Cytochrome P450 CYP4F13 (Cyp4f13) in Mus musculus [Q99N19]

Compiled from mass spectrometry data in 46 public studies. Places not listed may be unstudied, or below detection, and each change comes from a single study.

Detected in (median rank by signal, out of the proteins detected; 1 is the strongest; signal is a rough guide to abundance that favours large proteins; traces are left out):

* hepatocytes | rank 1700 of 7100 (2 studies, 1600 to 1800)
* liver | rank 2200 of 5700 (30 studies, middle half 1800 to 2800)
* cardiomyocytes | rank 2200 of 5500 (1 study)
* pancreas | rank 2700 of 7900 (1 study)
* adipose tissue | rank 2700 of 6500 (1 study)
* intestine | rank 2300 of 4500 (1 study)
* mini-oocytes | rank 3200 of 6000 (1 study)
* small intestine epithelium | rank 3100 of 4900 (1 study)
* intestinal epithelial cells | rank 4200 of 7300 (1 study)
* kidney | rank 4800 of 9200 (2 studies, 4400 to 5300)
* gonadal white adipocytes | rank 5300 of 7600 (1 study)
* lung | rank 6000 of 9700 (1 study)
* brain | rank 6900 of 11000 (1 study)

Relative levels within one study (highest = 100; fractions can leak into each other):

* liver 100, kidney 13, brain 8
* liver 100, kidney 34, brain 17

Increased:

* 4 weeks vs 1 week of age — kidney of C57BL/6J mice — 2.2-fold (n=10)
* IMT vs vehicle, both on a high-fat diet — liver tissue of adult male C57BL/6N mice on a high-fat diet — 2.3-fold (n=3)
* IMT vs vehicle, both on a chow diet — ultrapure mitochondria isolated from liver of adult male C57BL/6N mice on a chow diet — 1.7-fold (n=3)
* IMT vs vehicle, both on a high-fat diet — ultrapure mitochondria isolated from liver of adult male C57BL/6N mice on a high-fat diet — 2.2-fold (n=3)

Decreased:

* high-fat diet vs normal chow diet — interscapular brown adipose tissue of mice — 1.5-fold (n=4)
* wild-type Citrobacter rodentium infection vs uninfected — intestinal epithelial cells isolated from the colon of mice — 1.4-fold (n=2)
* CDAHFD vs regular chow — liver of mice — 1.9-fold (n=6)
* hepatocyte Tsc1 knockout with RagA GTP vs wild type — livers of adult female mice after 24 h fasting — 1.5-fold (n=4)
* treated vs untreated — proximal colon of mice — 1.7-fold (n=8)

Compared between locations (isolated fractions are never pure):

* brain capillary fraction vs whole brain lysate — Mus musculus — 7.7-fold higher (n=4)
* kidney vs brain — Mus musculus — 2-fold higher (n=2)
* kidney vs liver, ZT4 — Mus musculus nuclear extract — 10-fold lower (n=3)
* kidney vs liver, ZT7 — Mus musculus nuclear extract — 10-fold lower (n=3)
* liver vs brain — Mus musculus — 13-fold higher (n=2)
* liver vs brain — Mus musculus — 5.9-fold higher (n=2)
* lung vs liver, ZT7 — Mus musculus nuclear extract — 7.2-fold lower (n=3)